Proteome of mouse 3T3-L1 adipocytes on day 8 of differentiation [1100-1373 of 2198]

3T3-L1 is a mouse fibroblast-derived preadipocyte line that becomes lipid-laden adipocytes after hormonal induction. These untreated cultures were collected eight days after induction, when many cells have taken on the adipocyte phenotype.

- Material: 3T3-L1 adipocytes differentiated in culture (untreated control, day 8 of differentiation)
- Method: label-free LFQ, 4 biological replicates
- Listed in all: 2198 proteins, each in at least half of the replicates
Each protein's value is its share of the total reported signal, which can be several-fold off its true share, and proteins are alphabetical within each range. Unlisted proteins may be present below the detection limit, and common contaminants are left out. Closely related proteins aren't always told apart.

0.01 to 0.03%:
gene	accession	protein_name
Acad8	Q9D7B6	Isobutyryl-CoA dehydrogenase, mitochondrial
Acox1	Q9R0H0	Peroxisomal acyl-coenzyme A oxidase 1
Acyp1	P56376	Acylphosphatase-1
Adhfe1	Q8R0N6	Hydroxyacid-oxoacid transhydrogenase, mitochondrial
Adissp	Q9D1K7	Adipose-secreted signaling protein
Adpgk	Q8VDL4	ADP-dependent glucokinase
Afg3l2	Q8JZQ2	Mitochondrial inner membrane m-AAA protease component AFG3L2
Agk	Q9ESW4	Acylglycerol kinase, mitochondrial
Ahsa1	Q8BK64	Activator of 90 kDa heat shock protein ATPase homolog 1
Aimp2	Q8R010	Aminoacyl tRNA synthase complex-interacting multifunctional protein 2
Akap12	Q9WTQ5	A-kinase anchor protein 12
Alcam	Q61490	CD166 antigen
Aldh1a7	O35945	Aldehyde dehydrogenase, cytosolic 1
Aldh3a2	P47740	Aldehyde dehydrogenase family 3 member A2
Anxa3	O35639	Annexin A3
Ap1b1	O35643	AP-1 complex subunit beta-1
Ap2a1	P17426	AP-2 complex subunit alpha-1
Ap3b1	Q9Z1T1	AP-3 complex subunit beta-1
Apex1	P28352	DNA repair nuclease/redox regulator APEX1
Api5	O35841	Apoptosis inhibitor 5
Apip	Q9WVQ5	Methylthioribulose-1-phosphate dehydratase
Arpc5l	Q9D898	Actin-related protein 2/3 complex subunit 5-like protein
Asph	Q8BSY0	Aspartyl/asparaginyl beta-hydroxylase
Atp6v1f	Q9D1K2	V-type proton ATPase subunit F
Atp6v1h	Q8BVE3	V-type proton ATPase subunit H
Bgn	P28653	Biglycan
Bphl	Q8R164	Serine hydrolase BPHL
C3	P01027	Complement C3
Ca5b	Q9QZA0	Carbonic anhydrase 5B, mitochondrial
Cacybp	Q9CXW3	Calcyclin-binding protein
Camk2d	Q6PHZ2	Calcium/calmodulin-dependent protein kinase type II subunit delta
Ccdc47	Q9D024	PAT complex subunit CCDC47
Cd47	Q61735	Leukocyte surface antigen CD47
Cdv3	Q4VAA2	Protein CDV3
Ces1f	Q91WU0	Carboxylesterase 1F
Chchd6	Q91VN4	MICOS complex subunit Mic25
Clint1	Q99KN9	Clathrin interactor 1
Cluh	Q5SW19	Clustered mitochondria protein homolog
Colgalt1	Q8K297	Procollagen galactosyltransferase 1
Cops2	P61202	COP9 signalosome complex subunit 2
Cops3	O88543	COP9 signalosome complex subunit 3
Cops5	O35864	COP9 signalosome complex subunit 5
Cops6	O88545	COP9 signalosome complex subunit 6
Cops8	Q8VBV7	COP9 signalosome complex subunit 8
Copz1	P61924	Coatomer subunit zeta-1
Coro1c	Q9WUM4	Coronin-1C
Cox7a2l	Q61387	Cytochrome c oxidase subunit 7A2-like, mitochondrial
Csad	Q9DBE0	Cysteine sulfinic acid decarboxylase
Csnk2b	P67871	Casein kinase II subunit beta
Cst3	P21460	Cystatin-C
Ctbp1	O88712	C-terminal-binding protein 1
Ctnna1	P26231	Catenin alpha-1
Ctnnd1	P30999	Catenin delta-1
Cuta	Q9CQ89	Protein CutA
Cyrib	Q921M7	CYFIP-related Rac1 interactor B
Dbnl	Q62418	Drebrin-like protein
Dctn1	O08788	Dynactin subunit 1
Ddah2	Q99LD8	Putative hydrolase DDAH2
Denr	Q9CQJ6	Density-regulated protein
Dglucy	Q8BH86	D-glutamate cyclase, mitochondrial
Dhcr7	O88455	7-dehydrocholesterol reductase
Dnm2	P39054	Dynamin-2
Dpep1	P31428	Dipeptidase 1
Dpm3	Q9D1Q4	Dolichol-phosphate mannosyltransferase subunit 3
Dync1i2	O88487	Cytoplasmic dynein 1 intermediate chain 2
Dync1li2	Q6PDL0	Cytoplasmic dynein 1 light intermediate chain 2
Echdc2	Q3TLP5	Enoyl-CoA hydratase domain-containing protein 2, mitochondrial
Eea1	Q8BL66	Early endosome antigen 1
Eif1a/Eif1ax	Q60872	Eukaryotic translation initiation factor 1A
Eif3c	Q8R1B4	Eukaryotic translation initiation factor 3 subunit C
Eif3d	O70194	Eukaryotic translation initiation factor 3 subunit D
Eif3g	Q9Z1D1	Eukaryotic translation initiation factor 3 subunit G
Eif3h	Q91WK2	Eukaryotic translation initiation factor 3 subunit H
Eif3i	Q9QZD9	Eukaryotic translation initiation factor 3 subunit I
Ergic1	Q9DC16	Endoplasmic reticulum-Golgi intermediate compartment protein 1
Etf1	Q8BWY3	Eukaryotic peptide chain release factor subunit 1
Ezr	P26040	Ezrin
FAM120A	Q6A0A9	Constitutive coactivator of PPAR-gamma-like protein 1
Farsb	Q9WUA2	Phenylalanine--tRNA ligase beta subunit
Fbn1	Q61554	Fibrillin-1
Fermt2	Q8CIB5	Fermitin family homolog 2
Fkbp11	Q9D1M7	Peptidyl-prolyl cis-trans isomerase FKBP11
Fkbp2	P45878	Peptidyl-prolyl cis-trans isomerase FKBP2
Fkbp3	Q62446	Peptidyl-prolyl cis-trans isomerase FKBP3
Flot1	O08917	Flotillin-1
Fmr1	P35922	Fragile X messenger ribonucleoprotein 1
Fnta	Q61239	Protein farnesyltransferase/geranylgeranyltransferase type-1 subunit alpha
Fubp3	Q3TIX6	Far upstream element (FUSE) binding protein 3
Fv4	P10404	MLV-related proviral Env polyprotein
Gart	Q64737	Trifunctional purine biosynthetic protein adenosine-3
Gbe1	Q9D6Y9	1,4-alpha-glucan-branching enzyme
Gbp2	Q9Z0E6	Guanylate-binding protein 2
Get3	O54984	ATPase GET3
Ghitm	Q91VC9	Growth hormone-inducible transmembrane protein
Glg1	Q61543	Golgi apparatus protein 1
Glipr2	Q9CYL5	Golgi-associated plant pathogenesis-related protein 1
Gmfb	Q9CQI3	Glia maturation factor beta
Gna11	P21278	Guanine nucleotide-binding protein subunit alpha-11
Gnai3	Q9DC51	Guanine nucleotide-binding protein G(i) subunit alpha-3
Gnpda1/Gnpda2	O88958	Glucosamine-6-phosphate deaminase 1
Gpx7	Q99LJ6	Glutathione peroxidase 7
Hagh	Q99KB8	Hydroxyacylglutathione hydrolase, mitochondrial
Hdac1	O09106	Histone deacetylase 1
Hm13	Q9D8V0	Signal peptide peptidase
Hmox2	O70252	Heme oxygenase 2
Hsd11b1	P50172	11-beta-hydroxysteroid dehydrogenase 1
Ier3ip1	Q9CR20	Immediate early response 3-interacting protein 1
Ilf3	Q9Z1X4	Interleukin enhancer-binding factor 3
Impa1	O55023	Inositol monophosphatase 1
Impdh1	P50096	Inosine-5'-monophosphate dehydrogenase 1
Ipo5	Q8BKC5	Importin-5
Ipo7	Q9EPL8	Importin-7
Irs1	P35569	Insulin receptor substrate 1
Itgb6	Q9Z0T9	Integrin beta-6
Itpa	Q9D892	Inosine triphosphate pyrophosphatase
Kars1	Q99MN1	Lysine--tRNA ligase
Kif5b	Q61768	Kinesin-1 heavy chain
Lactb2	Q99KR3	Endoribonuclease LACTB2
Lamb1	P02469	Laminin subunit beta-1
Lars1	Q8BMJ2	Leucine--tRNA ligase, cytoplasmic
Lgmn	O89017	Legumain
Lims1	Q99JW4	LIM and senescent cell antigen-like-containing domain protein 1
Lnpep	Q8C129	Leucyl-cystinyl aminopeptidase
Lsm4	Q9QXA5	U6 snRNA-associated Sm-like protein LSm4
Lsm5	P62322	U6 snRNA-associated Sm-like protein LSm5
Luc7l2	Q7TNC4	Putative RNA-binding protein Luc7-like 2
Mapre1	Q61166	Microtubule-associated protein RP/EB family member 1
Marchf5	Q3KNM2	E3 ubiquitin-protein ligase MARCHF5
Mavs	Q8VCF0	Mitochondrial antiviral-signaling protein
Mcts1	Q9DB27	Malignant T-cell-amplified sequence 1
Mecr	Q9DCS3	Enoyl-[acyl-carrier-protein] reductase, mitochondrial
Mesd	Q9ERE7	LRP chaperone MESD
Mpp1	P70290	55 kDa erythrocyte membrane protein
Mrps27	Q8BK72	Small ribosomal subunit protein mS27
Mtdh	Q80WJ7	Protein LYRIC
Mthfd1l	Q3V3R1	Monofunctional C1-tetrahydrofolate synthase, mitochondrial
Mtnd4	P03911	NADH-ubiquinone oxidoreductase chain 4
Naxd	Q9CZ42	ATP-dependent (S)-NAD(P)H-hydrate dehydratase
Ncam1	P13595	Neural cell adhesion molecule 1
Ndufa7	Q9Z1P6	NADH dehydrogenase [ubiquinone] 1 alpha subcomplex subunit 7
Ndufb5	Q9CQH3	NADH dehydrogenase [ubiquinone] 1 beta subcomplex subunit 5, mitochondrial
Ndufb8	Q9D6J5	NADH dehydrogenase [ubiquinone] 1 beta subcomplex subunit 8, mitochondrial
Ndufs7	Q9DC70	NADH dehydrogenase [ubiquinone] iron-sulfur protein 7, mitochondrial
Nenf	Q9CQ45	Neudesin
Niban1	Q3UW53	Protein Niban 1
Nmt1/Nmt2	O70310	Glycylpeptide N-tetradecanoyltransferase 1
Nnmt	O55239	Nicotinamide N-methyltransferase
Nptn	P97300	Neuroplastin
Nras/Hras/Kras	P08556	GTPase NRas
Nudcd2	Q9CQ48	NudC domain-containing protein 2
Nudt5	Q9JKX6	ADP-sugar pyrophosphatase
Nup93	Q8BJ71	Nuclear pore complex protein Nup93
Nup98	Q6PFD9	Nuclear pore complex protein Nup98-Nup96
Nutf2	P61971	Nuclear transport factor 2
Ostf1	Q62422	Osteoclast-stimulating factor 1
P3h1	Q3V1T4	Prolyl 3-hydroxylase 1
Pacsin2	Q9WVE8	Protein kinase C and casein kinase substrate in neurons protein 2
Paics	Q9DCL9	Bifunctional phosphoribosylaminoimidazole carboxylase/phosphoribosylaminoimidazole succinocarboxamide synthetase
Pak2	Q8CIN4	Serine/threonine-protein kinase PAK 2
Parp3	Q3ULW8	Protein mono-ADP-ribosyltransferase PARP3
Parva	Q9EPC1	Alpha-parvin
Pdcd5	P56812	Programmed cell death protein 5
Pdlim5	Q8CI51	PDZ and LIM domain protein 5
Pdxdc1	Q99K01	Pyridoxal-dependent decarboxylase domain-containing protein 1
Pex14	Q9R0A0	Peroxisomal membrane protein PEX14
Pfkp	Q9WUA3	ATP-dependent 6-phosphofructokinase, platelet type
Phpt1	Q9DAK9	14 kDa phosphohistidine phosphatase
Pip4p2	Q9CZX7	Type 2 phosphatidylinositol 4,5-bisphosphate 4-phosphatase
Pitpna	P53810	Phosphatidylinositol transfer protein alpha isoform
Pitpnb	P53811	Phosphatidylinositol transfer protein beta isoform
Plin2	P43883	Perilipin-2
Plp2	Q9R1Q7	Proteolipid protein 2
Pmpca	Q9DC61	Mitochondrial-processing peptidase subunit alpha
Pmpcb	Q9CXT8	Mitochondrial-processing peptidase subunit beta
Pnpla2	Q8BJ56	Patatin-like phospholipase domain-containing protein 2
Ppid	Q9CR16	Peptidyl-prolyl cis-trans isomerase D
Ppp1cc	P63087	Serine/threonine-protein phosphatase PP1-gamma catalytic subunit
Ppp1r2	Q9DCL8	Protein phosphatase inhibitor 2
Ppp1r7	Q3UM45	Protein phosphatase 1 regulatory subunit 7
Ppp2r5d	Q7TNL5	Serine/threonine-protein phosphatase 2A 56 kDa regulatory subunit
Ppp3ca	P63328	Protein phosphatase 3 catalytic subunit alpha
Prmt1	Q9JIF0	Protein arginine N-methyltransferase 1
Psma2	P49722	Proteasome subunit alpha type-2
Psmd12	Q9D8W5	26S proteasome non-ATPase regulatory subunit 12
Psmd5	Q8BJY1	26S proteasome non-ATPase regulatory subunit 5
Psmd6	Q99JI4	26S proteasome non-ATPase regulatory subunit 6
Psmd8	Q9CX56	26S proteasome non-ATPase regulatory subunit 8
Ptgr2	Q8VDQ1	Prostaglandin reductase 2
Ptgr3	Q8BGC4	Prostaglandin reductase-3
Pura	P42669	Transcriptional activator protein Pur-alpha
Purb	O35295	Transcriptional regulator protein Pur-beta
Q8WUR0	Q8WUR0	Protein C19orf12 homolog
Rab35	Q6PHN9	Ras-related protein Rab-35
Rab5b	P61021	Ras-related protein Rab-5B
Rab9a	Q9R0M6	Ras-related protein Rab-9A
Rad23b	P54728	UV excision repair protein RAD23 homolog B
Raly	Q64012	RNA-binding protein Raly
Rap1a	P62835	Ras-related protein Rap-1A
Rbm14	Q8C2Q3	RNA-binding protein 14
Rbm39	Q8VH51	RNA-binding protein 39
Rcc2	Q8BK67	Protein RCC2
Rcn2	Q8BP92	Reticulocalbin-2
Rdx	P26043	Radixin
Rheb	Q921J2	GTP-binding protein Rheb
Rhog	P84096	Rho-related GTP-binding protein RhoG
Rida	P52760	2-iminobutanoate/2-iminopropanoate deaminase
Rnpep	Q8VCT3	Aminopeptidase B
Rpia	P47968	Ribose-5-phosphate isomerase
Rpl22l1	Q9D7S7	Ribosomal protein eL22-like 1
Rraga	Q80X95	Ras-related GTP-binding protein A
Rsl1d1	Q8BVY0	Ribosomal L1 domain-containing protein 1
Sacm1l	Q9EP69	Phosphatidylinositol-3-phosphatase SAC1
Sae1	Q9R1T2	SUMO-activating enzyme subunit 1
Samhd1	Q60710	Deoxynucleoside triphosphate triphosphohydrolase SAMHD1
Scamp3	O35609	Secretory carrier-associated membrane protein 3
Scarb2	O35114	Lysosome membrane protein 2
Scfd1	Q8BRF7	Sec1 family domain-containing protein 1
Sec24c	G3X972	SEC24 homolog C, COPII coat complex component
Selenbp2/Selenbp1	Q63836	Selenium-binding protein 2
Septin5	Q9Z2Q6	Septin-5
Septin6	Q9R1T4	Septin-6
Serpinb9	O08797	Leukocyte elastase inhibitor
Sf3b1	Q99NB9	Splicing factor 3B subunit 1
Sgpl1	Q8R0X7	Sphingosine-1-phosphate lyase 1
Sh3glb2	Q8R3V5	Endophilin-B2
Slc25a20	Q9Z2Z6	Mitochondrial carnitine/acylcarnitine carrier protein
Slc25a22	Q9D6M3	Mitochondrial glutamate carrier 1
Smchd1	Q6P5D8	Structural maintenance of chromosomes flexible hinge domain-containing protein 1
Smurf1	Q9CUN6	E3 ubiquitin-protein ligase SMURF1
Snrnp200	Q6P4T2	U5 small nuclear ribonucleoprotein 200 kDa helicase
Snrpa1	P57784	U2 small nuclear ribonucleoprotein A'
Snrpe	P62305	Small nuclear ribonucleoprotein E
Sntb2	Q61235	Beta-2-syntrophin
Snx1	Q9WV80	Sorting nexin-1
Snx12	O70493	Sorting nexin-12
Snx5	Q9D8U8	Sorting nexin-5
Ssb	P32067	Lupus La protein homolog
Ssbp1	Q9CYR0	Single-stranded DNA-binding protein, mitochondrial
Steap3	Q8CI59	Metalloreductase STEAP3
Stt3a	P46978	Dolichyl-diphosphooligosaccharide--protein glycosyltransferase subunit STT3A
Syne2	Q6ZWQ0	Nesprin-2
Taco1	Q8K0Z7	Translational activator of cytochrome c oxidase 1
Tbca	P48428	Tubulin-specific chaperone A
Tbl2	Q9R099	Transducin beta-like protein 2
Tcea1	P10711	Transcription elongation factor A protein 1
Tfrc	Q62351	Transferrin receptor protein 1
Thop1	Q8C1A5	Thimet oligopeptidase
Timm8b	P62077	Mitochondrial import inner membrane translocase subunit Tim8 B
Tm9sf2	P58021	Transmembrane 9 superfamily member 2
Tm9sf4	Q8BH24	Transmembrane 9 superfamily member 4
Tmed4	Q8R1V4	Transmembrane emp24 domain-containing protein 4
Tmem106b	Q80X71	Transmembrane protein 106B
Tmem33	Q9CR67	Transmembrane protein 33
Tmod3	Q9JHJ0	Tropomodulin-3
Tnpo1	Q8BFY9	Transportin-1
Tom1	O88746	Target of Myb1 membrane trafficking protein
Top1	Q04750	DNA topoisomerase 1
Tpp2	Q64514	Tripeptidyl-peptidase 2
Tsn	Q62348	Translin
Ttll12	Q3UDE2	Tubulin--tyrosine ligase-like protein 12
Ube2k	P61087	Ubiquitin-conjugating enzyme E2 K
Uggt1	Q6P5E4	UDP-glucose:glycoprotein glucosyltransferase 1
Usp14	Q9JMA1	Ubiquitin carboxyl-terminal hydrolase 14
Usp9x	P70398	Ubiquitin carboxyl-terminal hydrolase 9X
Utrn	E9Q6R7	Utrophin
Vamp7	P70280	Vesicle-associated membrane protein 7
Vasp	P70460	Vasodilator-stimulated phosphoprotein
Vcam1	P29533	Vascular cell adhesion protein 1
Vcan	Q62059	Versican core protein
Vps26b	Q8C0E2	Vacuolar protein sorting-associated protein 26B
Vti1b	O88384	Vesicle transport through interaction with t-SNAREs homolog 1B
Vwa5a	Q99KC8	von Willebrand factor A domain-containing protein 5A
Xpnpep2	B1AVD1	Xaa-Pro aminopeptidase 2
Ybx3	Q9JKB3	Y-box-binding protein 3